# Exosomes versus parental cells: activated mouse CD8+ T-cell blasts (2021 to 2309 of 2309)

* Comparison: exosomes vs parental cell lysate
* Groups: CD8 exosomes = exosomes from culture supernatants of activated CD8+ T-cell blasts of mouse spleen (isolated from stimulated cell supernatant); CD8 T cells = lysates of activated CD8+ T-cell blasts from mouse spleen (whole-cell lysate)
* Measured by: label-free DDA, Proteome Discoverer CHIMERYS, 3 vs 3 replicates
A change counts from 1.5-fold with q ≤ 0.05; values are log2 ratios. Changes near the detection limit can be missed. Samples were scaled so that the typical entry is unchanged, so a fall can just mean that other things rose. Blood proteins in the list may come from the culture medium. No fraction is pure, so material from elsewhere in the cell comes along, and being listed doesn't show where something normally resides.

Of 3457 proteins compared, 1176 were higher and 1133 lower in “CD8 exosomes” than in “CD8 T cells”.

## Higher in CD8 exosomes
Hippocalcin-like protein 1 (Hpcal1) [P62748]: +1.0; 14-3-3 protein zeta/delta (Ywhaz) [P63101]: +1.0; Transcriptional regulator ATRX (Atrx) [Q61687]: +1.0; 14-3-3 protein epsilon (Ywhae) [P62259]: +1.0; Ras-related protein Rab-19 (Rab19) [P35294]: +1.0; Phosducin-like protein (Pdcl) [Q9DBX2]: +1.0; Protein strawberry notch homolog 1 (Sbno1) [Q689Z5]: +1.0; Mitochondrial glutathione transporter SLC25A40 (Slc25a40) [Q8BGP6]: +1.0; Delta-aminolevulinic acid dehydratase (Alad) [P10518]: +1.0; E3 ubiquitin-protein ligase TRIM56 (Trim56) [Q80VI1]: +1.0; Tetratricopeptide repeat protein 5 (Ttc5) [Q99LG4]: +1.0; Protein transport protein Sec23A (Sec23a) [Q01405]: +1.0; Cullin-3 (Cul3) [Q9JLV5]: +1.0; Proteinase-activated receptor 2 (F2rl1) [P55086]: +1.0; Galectin-3-binding protein (Lgals3bp) [Q07797]: +1.0; RCC1 and BTB domain-containing protein 1 (Rcbtb1) [Q6NXM2]: +1.0; Filamin-A (Flna) [Q8BTM8]: +1.0; Serpin B6 (Serpinb6) [Q60854]: +1.0; 14-3-3 protein eta (Ywhah) [P68510]: +1.0; Signal-induced proliferation-associated 1-like protein 1 (Sipa1l1) [Q8C0T5]: +1.0; Rho GTPase-activating protein 18 (Arhgap18) [Q8K0Q5]: +1.0; Muscleblind-like protein 1 (Mbnl1) [Q9JKP5]: +1.0; Serine/threonine-protein kinase 24 (Stk24) [Q99KH8]: +1.0; Spectrin beta chain, non-erythrocytic 1 (Sptbn1) [Q62261]: +1.0; Vesicle-associated membrane protein 7 (Vamp7) [P70280]: +1.0.
Non-receptor tyrosine-protein kinase TYK2 (Tyk2) [Q9R117]: +1.0; 3'-5' RNA helicase YTHDC2 (Ythdc2) [B2RR83]: +1.0; Argininosuccinate lyase (Asl) [Q91YI0]: +1.0; A-kinase anchor protein 9 (Akap9) [Q70FJ1]: +1.0; Probable phospholipid-transporting ATPase IIB (Atp9b) [P98195]: +1.0; Ubiquitin-like modifier-activating enzyme 7 (Uba7) [Q9DBK7]: +1.0; Sorting nexin-6 (Snx6) [Q6P8X1]: +1.0; Caspase-6 (Casp6) [O08738]: +1.0; Cyclin-dependent kinase 17 (Cdk17) [Q8K0D0]: +1.0; Protein transport protein Sec23B (Sec23b) [Q9D662]: +0.9; Glutathione S-transferase omega-1 (Gsto1) [O09131]: +0.9; Gamma-soluble NSF attachment protein (Napg) [Q9CWZ7]: +0.9; 5'-3' exonuclease PLD3 (Pld3) [O35405]: +0.9; NEDD8-conjugating enzyme Ubc12 (Ube2m) [P61082]: +0.9; Exportin-7 (Xpo7) [Q9EPK7]: +0.9; Glypican-6 (Gpc6) [Q9R087]: +0.9; Bifunctional UDP-N-acetylglucosamine 2-epimerase/N-acetylmannosamine kinase (Gne) [Q91WG8]: +0.9; Heat shock cognate 71 kDa protein (Hspa8) [P63017]: +0.9; BRISC and BRCA1-A complex member 2 (Babam2) [Q8K3W0]: +0.9; DISP complex protein LRCH3 (Lrch3) [Q8BVU0]: +0.9; Ragulator complex protein LAMTOR1 (Lamtor1) [Q9CQ22]: +0.9; Striatin-3 (Strn3) [Q9ERG2]: +0.9; Interferon gamma (Ifng) [P01580]: +0.9; Kinesin-like protein KIF11 (Kif11) [Q6P9P6]: +0.9; Tropomodulin-3 (Tmod3) [Q9JHJ0]: +0.9.
SCY1-like protein 2 (Scyl2) [Q8CFE4]: +0.9; Dual E2 ubiquitin-conjugating enzyme/E3 ubiquitin-protein ligase BIRC6 (Birc6) [O88738]: +0.9; Fructose-bisphosphate aldolase C (Aldoc) [P05063]: +0.9; Nucleoporin Nup37 (Nup37) [Q9CWU9]: +0.9; SKA complex subunit 1 (Ska1) [Q9CPV1]: +0.9; Tripartite motif-containing protein 14 (Trim14) [Q8BVW3]: +0.9; RNA-binding protein 4 (Rbm4) [Q8C7Q4]: +0.9; Ubiquitin carboxyl-terminal hydrolase isozyme L1 (Uchl1) [Q9R0P9]: +0.9; GATOR2 complex protein MIOS (Mios) [Q8VE19]: +0.9; Arf-GAP with SH3 domain, ANK repeat and PH domain-containing protein 2 (Asap2) [Q7SIG6]: +0.9; Immunoglobulin superfamily member 2 (Cd101) [A8E0Y8]: +0.9; Tubulin beta-2B chain (Tubb2b) [Q9CWF2]: +0.9; Probable ATP-dependent RNA helicase DDX46 (Ddx46) [Q569Z5]: +0.9; Cullin-associated NEDD8-dissociated protein 2 (Cand2) [Q6ZQ73]: +0.9; Phosphatidylinositol transfer protein alpha isoform (Pitpna) [P53810]: +0.9; Plastin-2 (Lcp1) [Q61233]: +0.9; DNA dC->dU-editing enzyme APOBEC-3 (Apobec3) [Q99J72]: +0.9; Arf-GAP with coiled-coil, ANK repeat and PH domain-containing protein 1 (Acap1) [Q8K2H4]: +0.9; Aldo-keto reductase family 1 member A1 (Akr1a1) [Q9JII6]: +0.9; Eukaryotic translation initiation factor 3 subunit A (Eif3a) [P23116]: +0.9; Lysine-specific demethylase 5C (Kdm5c) [P41230]: +0.9; Sphingosine-1-phosphate phosphatase 1 (Sgpp1) [Q9JI99]: +0.9; Phosphoglucomutase-1 (Pgm1) [Q9D0F9]: +0.9; Pre-mRNA-splicing factor ISY1 homolog (Isy1) [Q69ZQ2]: +0.8; Negative elongation factor A (Nelfa) [Q8BG30]: +0.8.
Small COPII coat GTPase SAR1B (Sar1b) [Q9CQC9]: +0.8; Small COPII coat GTPase SAR1A (Sar1a) [P36536]: +0.8; RNA-binding protein with serine-rich domain 1 (Rnps1) [Q99M28]: +0.8; Mitogen-activated protein kinase kinase kinase kinase 1 (Map4k1) [P70218]: +0.8; Sterile alpha motif domain-containing protein 9-like (Samd9l) [Q69Z37]: +0.8; TNF receptor-associated factor 2 (Traf2) [P39429]: +0.8; Decreased expression in renal and prostate cancer protein (Derpc) [P0CG14]: +0.8; ADP-ribosylation factor-like protein 6-interacting protein 1 (Arl6ip1) [Q9JKW0]: +0.8; Sulfate transporter (Slc26a2) [Q62273]: +0.8; Sodium/hydrogen exchanger 9 (Slc9a9) [Q8BZ00]: +0.8; ADP-ribosylation factor-like protein 3 (Arl3) [Q9WUL7]: +0.8; TBC1 domain family member 2B (Tbc1d2b) [Q3U0J8]: +0.8; N-acetylglucosamine-1-phosphotransferase subunits alpha/beta (Gnptab) [Q69ZN6]: +0.8; 1-phosphatidylinositol 4,5-bisphosphate phosphodiesterase beta-3 (Plcb3) [P51432]: +0.8; Tubulin gamma-1 chain (Tubg1) [P83887]: +0.8; Nesprin-1 (Syne1) [Q6ZWR6]: +0.8; KH domain-containing, RNA-binding, signal transduction-associated protein 1 (Khdrbs1) [Q60749]: +0.8; Neuropilin-1 (Nrp1) [P97333]: +0.8; Phosphatidylinositol 5-phosphate 4-kinase type-2 gamma (Pip4k2c) [Q91XU3]: +0.8; SH3 domain-binding protein 1 (Sh3bp1) [P55194]: +0.8; CUGBP Elav-like family member 1 (Celf1) [P28659]: +0.8; tRNA (cytidine(32)/guanosine(34)-2'-O)-methyltransferase (Ftsj1) [Q8CBC7]: +0.8; Membrane-associated phosphatidylinositol transfer protein 1 (Pitpnm1) [O35954]: +0.8; Mothers against decapentaplegic homolog 3 (Smad3) [Q8BUN5]: +0.8; MORC family CW-type zinc finger protein 3 (Morc3) [F7BJB9]: +0.8.
Synaptotagmin-like protein 2 (Sytl2) [Q99N50]: +0.8; Vesicle transport through interaction with t-SNAREs homolog 1B (Vti1b) [O88384]: +0.8; Adenylyl cyclase-associated protein 1 (Cap1) [P40124]: +0.8; Serine/threonine-protein kinase PAK 2 (Pak2) [Q8CIN4]: +0.8; Protein S100-A11 (S100a11) [P50543]: +0.8; Phosphatidylinositol-binding clathrin assembly protein (Picalm) [Q7M6Y3]: +0.8; Insulin-like growth factor 2 mRNA-binding protein 3 (Igf2bp3) [Q9CPN8]: +0.8; NudC domain-containing protein 1 (Nudcd1) [Q6PIP5]: +0.8; Peptidyl-prolyl cis-trans isomerase FKBP1A (Fkbp1a) [P26883]: +0.7; Fos-related antigen 1 (Fosl1) [P48755]: +0.7; Guanylate-binding protein 6 (Gbp6) [A0A0G2JDV3]: +0.7; Endophilin-A2 (Sh3gl1) [Q62419]: +0.7; Probable ATP-dependent RNA helicase DDX27 (Ddx27) [Q921N6]: +0.7; Calpain small subunit 1 (Capns1) [O88456]: +0.7; Extended synaptotagmin-1 (Esyt1) [Q3U7R1]: +0.7; Transmembrane protein 115 (Tmem115) [Q9WUH1]: +0.7; Serine/arginine-rich splicing factor 5 (Srsf5) [O35326]: +0.7; Protein SCO2 homolog, mitochondrial (Sco2) [Q8VCL2]: +0.7; Elongation factor 2 (Eef2) [P58252]: +0.7; Biliverdin reductase A (Blvra) [Q9CY64]: +0.7; Thymidylate synthase (Tyms) [P07607]: +0.7; Protein O-GlcNAcase (Oga) [Q9EQQ9]: +0.7; Metal transporter CNNM2 (Cnnm2) [Q3TWN3]: +0.7; Serine/threonine-protein phosphatase 2A 56 kDa regulatory subunit alpha isoform (Ppp2r5a) [Q6PD03]: +0.7; Osteoclast-stimulating factor 1 (Ostf1) [Q62422]: +0.7.
Beta-actin-like protein 2 (Actbl2) [Q8BFZ3]: +0.7; Rapamycin-insensitive companion of mTOR (Rictor) [Q6QI06]: +0.7; Deaminated glutathione amidase (Nit1) [Q8VDK1]: +0.7; Ferritin heavy chain (Fth1) [P09528]: +0.7; Cysteine and histidine-rich domain-containing protein 1 (Chordc1) [Q9D1P4]: +0.7; Coronin-1A (Coro1a) [O89053]: +0.7; Nucleoplasmin-3 (Npm3) [Q9CPP0]: +0.7; Glucose-6-phosphate isomerase (Gpi) [P06745]: +0.7; Methylosome protein WDR77 (Wdr77) [Q99J09]: +0.7; Cytosolic acyl coenzyme A thioester hydrolase (Acot7) [Q91V12]: +0.7; Eukaryotic peptide chain release factor subunit 1 (Etf1) [Q8BWY3]: +0.7; Ubiquitin-like modifier-activating enzyme 5 (Uba5) [Q8VE47]: +0.7; V-type proton ATPase subunit B, brain isoform (Atp6v1b2) [P62814]: +0.7; Small ribosomal subunit protein eS8 (Rps8) [P62242]: +0.7; Hypoxanthine-guanine phosphoribosyltransferase (Hprt1) [P00493]: +0.7; Guanylate-binding protein 2 (Gbp2) [Q9Z0E6]: +0.7; NEDD8 ultimate buster 1 (Nub1) [P54729]: +0.6; Farnesyl pyrophosphate synthase (Fdps) [Q920E5]: +0.6; Volume-regulated anion channel subunit LRRC8C (Lrrc8c) [Q8R502]: +0.6; Catalase (Cat) [P24270]: +0.6; 14-3-3 protein beta/alpha (Ywhab) [Q9CQV8]: +0.6; Spectrin alpha chain, non-erythrocytic 1 (Sptan1) [P16546]: +0.6; Ribosomal protein S6 kinase alpha-3 (Rps6ka3) [P18654]: +0.6; Alpha-actinin-1 (Actn1) [Q7TPR4]: +0.6; Malate dehydrogenase, cytoplasmic (Mdh1) [P14152]: +0.6.
Protein NipSnap homolog 2 (Nipsnap2) [O55126]: +0.6; N-alpha-acetyltransferase 10 (Naa10) [Q9QY36]: +0.6; F-box only protein 28 (Fbxo28) [Q8BIG4]: +0.6; Glycerol-3-phosphate phosphatase (Pgp) [Q8CHP8]: +0.6; Protein MEMO1 (Memo1) [Q91VH6]: +0.6; Ubiquitin-conjugating enzyme E2 K (Ube2k) [P61087]: +0.6; Small subunit processome component 20 homolog (Utp20) [Q5XG71]: +0.6; cAMP-dependent protein kinase catalytic subunit beta (Prkacb) [P68181]: +0.6; Dedicator of cytokinesis protein 2 (Dock2) [Q8C3J5]: +0.6; Tyrosine-protein kinase ABL1 (Abl1) [P00520]: +0.6; Purine nucleoside phosphorylase (Pnp) [P23492]: +0.6; 14-3-3 protein theta (Ywhaq) [P68254]: +0.6; Glyoxalase domain-containing protein 4 (Glod4) [Q9CPV4]: +0.6; Talin-1 (Tln1) [P26039]: +0.6; NADH dehydrogenase [ubiquinone] 1 alpha subcomplex subunit 13 (Ndufa13) [Q9ERS2]: +0.6; Vesicle transport protein GOT1B (Golt1b) [Q9CR60]: +0.6.

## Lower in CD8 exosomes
Proteasome activator complex subunit 3 (Psme3) [P61290]: -0.8; Serine/threonine-protein phosphatase 6 regulatory subunit 3 (Ppp6r3) [Q922D4]: -0.8; Protein disulfide-isomerase A4 (Pdia4) [P08003]: -0.8; Elongation factor 1-alpha 1 (Eef1a1) [P10126]: -0.8; Small ribosomal subunit protein uS11 (Rps14) [P62264]: -0.8; Small ribosomal subunit protein uS3 (Rps3) [P62908]: -0.8; Ubiquitin carboxyl-terminal hydrolase 15 (Usp15) [Q8R5H1]: -0.8; Cyclin-dependent kinase 6 (Cdk6) [Q64261]: -0.8; Large ribosomal subunit protein eL28 (Rpl28) [P41105]: -0.8; ATP-dependent RNA helicase DDX54 (Ddx54) [Q8K4L0]: -0.8; Lanosterol synthase (Lss) [Q8BLN5]: -0.8; Elongation factor G, mitochondrial (Gfm1) [Q8K0D5]: -0.8; NADH dehydrogenase [ubiquinone] iron-sulfur protein 3, mitochondrial (Ndufs3) [Q9DCT2]: -0.8; DNA-directed RNA polymerases I and III subunit RPAC1 (Polr1c) [P52432]: -0.8.
26S proteasome regulatory subunit 10B (Psmc6) [P62334]: -0.8; Elongator complex protein 3 (Elp3) [Q9CZX0]: -0.8; m7GpppX diphosphatase (Dcps) [Q9DAR7]: -0.8; Large ribosomal subunit protein uL6 (Rpl9) [P51410]: -0.8; Nucleoporin Nup43 (Nup43) [P59235]: -0.8; Selenide, water dikinase 1 (Sephs1) [Q8BH69]: -0.8; Protein CutA (Cuta) [Q9CQ89]: -0.8; Poly(rC)-binding protein 1 (Pcbp1) [P60335]: -0.8; Ubiquitin-like FUBI-ribosomal protein eS30 fusion protein (Fau) [P62862]: -0.8; U3 small nucleolar RNA-associated protein 15 homolog (Utp15) [Q8C7V3]: -0.8; Serine/threonine-protein phosphatase 4 catalytic subunit (Ppp4c) [P97470]: -0.8; CAAX prenyl protease 1 homolog (Zmpste24) [Q80W54]: -0.8; CYFIP-related Rac1 interactor A (Cyria) [Q8BHZ0]: -0.8; Tubulin-specific chaperone D (Tbcd) [Q8BYA0]: -0.8.
Histone-arginine methyltransferase CARM1 (Carm1) [Q9WVG6]: -0.8; Small ribosomal subunit protein uS11m (Mrps11) [Q9DCA2]: -0.8; Endoribonuclease LACTB2 (Lactb2) [Q99KR3]: -0.8; DCN1-like protein 1 (Dcun1d1) [Q9QZ73]: -0.8; T-cell-specific guanine nucleotide triphosphate-binding protein 2 (Tgtp2) [Q3T9E4]: -0.8; Thioredoxin-like protein 1 (Txnl1) [Q8CDN6]: -0.8; Serine/threonine-protein kinase 17B (Stk17b) [Q8BG48]: -0.8; DNA damage-binding protein 1 (Ddb1) [Q3U1J4]: -0.7; eIF5-mimic protein 1 (Bzw2) [Q2L4X1]: -0.7; Acyl-CoA 6-desaturase (Fads2) [Q9Z0R9]: -0.7; Mitochondrial peptide methionine sulfoxide reductase (Msra) [Q9D6Y7]: -0.7; Protein LSM12 (Lsm12) [Q9D0R8]: -0.7; Sec1 family domain-containing protein 1 (Scfd1) [Q8BRF7]: -0.7; PDZ and LIM domain protein 2 (Pdlim2) [Q8R1G6]: -0.7.
Signal recognition particle subunit SRP68 (Srp68) [Q8BMA6]: -0.7; 5'-3' exoribonuclease 2 (Xrn2) [Q9DBR1]: -0.7; Condensin-2 complex subunit D3 (Ncapd3) [Q6ZQK0]: -0.7; Sphingomyelin phosphodiesterase 4 (Smpd4) [Q6ZPR5]: -0.7; Large ribosomal subunit protein eL6 (Rpl6) [P47911]: -0.7; Cap-specific mRNA (nucleoside-2'-O-)-methyltransferase 1 (Cmtr1) [Q9DBC3]: -0.7; Polyadenylate-binding protein 1 (Pabpc1) [P29341]: -0.7; tRNA (guanine(27)-N(2))-dimethyltransferase (Trmt1l) [A2RSY6]: -0.7; Peptidyl-prolyl cis-trans isomerase FKBP5 (Fkbp5) [Q64378]: -0.7; Ubiquitin-like protein 4A (Ubl4a) [P21126]: -0.7; Bifunctional glutamate/proline--tRNA ligase (Eprs1) [Q8CGC7]: -0.7; Oligosaccharyltransferase complex subunit OSTC (Ostc) [Q78XF5]: -0.7; Splicing factor U2AF 35 kDa subunit (U2af1) [Q9D883]: -0.7; Interferon regulatory factor 8 (Irf8) [P23611]: -0.7.
Y-box-binding protein 1 (Ybx1) [P62960]: -0.7; Protein PBDC1 (Pbdc1) [Q9D0B6]: -0.7; Myc box-dependent-interacting protein 1 (Bin1) [O08539]: -0.7; Rootletin (Crocc) [Q8CJ40]: -0.7; Tubulin beta-5 chain (Tubb5) [P99024]: -0.7; Carbonyl reductase [NADPH] 1 (Cbr1) [P48758]: -0.7; GTP-binding protein 1 (Gtpbp1) [O08582]: -0.7; Prostaglandin E synthase 3 (Ptges3) [Q9R0Q7]: -0.7; ATP-binding cassette sub-family F member 2 (Abcf2) [Q99LE6]: -0.7; Alanine--tRNA ligase, cytoplasmic (Aars1) [Q8BGQ7]: -0.7; Multifunctional protein CAD (Cad) [B2RQC6]: -0.7; Tubulin--tyrosine ligase-like protein 12 (Ttll12) [Q3UDE2]: -0.7; Very long-chain specific acyl-CoA dehydrogenase, mitochondrial (Acadvl) [P50544]: -0.7; Tudor-interacting repair regulator protein (Nudt16l1) [Q8VHN8]: -0.7.
THO complex subunit 2 (Thoc2) [B1AZI6]: -0.7; Poly(A) polymerase alpha (Papola) [Q61183]: -0.7; Poly(rC)-binding protein 2 (Pcbp2) [Q61990]: -0.7; Proteasome subunit beta type-10 (Psmb10) [O35955]: -0.7; Sigma intracellular receptor 2 (Tmem97) [Q8VD00]: -0.7; Golgi to ER traffic protein 4 homolog (Get4) [Q9D1H7]: -0.7; SUMO-conjugating enzyme UBC9 (Ube2i) [P63280]: -0.7; Large ribosomal subunit protein uL10 (Rplp0) [P14869]: -0.7; Prefoldin subunit 2 (Pfdn2) [O70591]: -0.7; Pyrroline-5-carboxylate reductase 3 (Pycr3) [Q9DCC4]: -0.7; Small ribosomal subunit protein eS27-like (Rps27l) [Q6ZWY3]: -0.7; Acetoacetyl-CoA synthetase (Aacs) [Q9D2R0]: -0.7; DNA topoisomerase 1 (Top1) [Q04750]: -0.7; Ubiquitin carboxyl-terminal hydrolase 4 (Usp4) [P35123]: -0.7.
Short-chain specific acyl-CoA dehydrogenase, mitochondrial (Acads) [Q07417]: -0.7; Small ribosomal subunit protein eS4 (Rps4x) [P62702]: -0.7; Cold shock domain-containing protein E1 (Csde1) [Q91W50]: -0.7; THAP domain-containing protein 11 (Thap11) [Q9JJD0]: -0.7; Small ribosomal subunit protein uS2 (Rpsa) [P14206]: -0.7; Poly(A)-specific ribonuclease PARN (Parn) [Q8VDG3]: -0.6; Eukaryotic initiation factor 4A-I (Eif4a1) [P60843]: -0.6; Tubulin alpha-1C chain (Tuba1c) [P68373]: -0.6; Adenosine deaminase (Ada) [P03958]: -0.6; Nuclear migration protein nudC (Nudc) [O35685]: -0.6; Protein transport protein Sec31A (Sec31a) [Q3UPL0]: -0.6; RNA-binding protein 34 (Rbm34) [Q8C5L7]: -0.6; Tubulin beta-4B chain (Tubb4b) [P68372]: -0.6; C-1-tetrahydrofolate synthase, cytoplasmic (Mthfd1) [Q922D8]: -0.6.
Ribosome biogenesis protein NOP53 (Nop53) [Q8BK35]: -0.6; Dolichyl-diphosphooligosaccharide--protein glycosyltransferase 48 kDa subunit (Ddost) [O54734]: -0.6; Lysine--tRNA ligase (Kars1) [Q99MN1]: -0.6; Septin-11 (Septin11) [Q8C1B7]: -0.6; Clustered mitochondria protein homolog (Cluh) [Q5SW19]: -0.6; Nucleobindin-1 (Nucb1) [Q02819]: -0.6; Eukaryotic translation initiation factor 1A (Eif1a) [Q60872]: -0.6; Phosphoribosyl pyrophosphate synthase-associated protein 2 (Prpsap2) [Q8R574]: -0.6; Endonuclease domain-containing 1 protein (Endod1) [Q8C522]: -0.6; ATP-dependent 6-phosphofructokinase, platelet type (Pfkp) [Q9WUA3]: -0.6; Eukaryotic translation initiation factor 3 subunit B (Eif3b) [Q8JZQ9]: -0.6; Alpha-taxilin (Txlna) [Q6PAM1]: -0.6; Peroxiredoxin-6 (Prdx6) [O08709]: -0.6; Fatty acyl-CoA reductase 1 (Far1) [Q922J9]: -0.6.
Alpha-adducin (Add1) [Q9QYC0]: -0.6; Large ribosomal subunit protein uL22 (Rpl17) [Q9CPR4]: -0.6; Cullin-2 (Cul2) [Q9D4H8]: -0.6; N-acetylneuraminate-9-phosphate synthase (Nans) [Q99J77]: -0.6; H/ACA ribonucleoprotein complex subunit DKC1 (Dkc1) [Q9ESX5]: -0.6; WD repeat-containing protein 82 (Wdr82) [Q8BFQ4]: -0.6; Periodic tryptophan protein 2 homolog (Pwp2) [Q8BU03]: -0.6; Atlastin-3 (Atl3) [Q91YH5]: -0.6; Eukaryotic translation initiation factor 3 subunit M (Eif3m) [Q99JX4]: -0.6; Replication factor C subunit 4 (Rfc4) [Q99J62]: -0.6; Transketolase (Tkt) [P40142]: -0.6.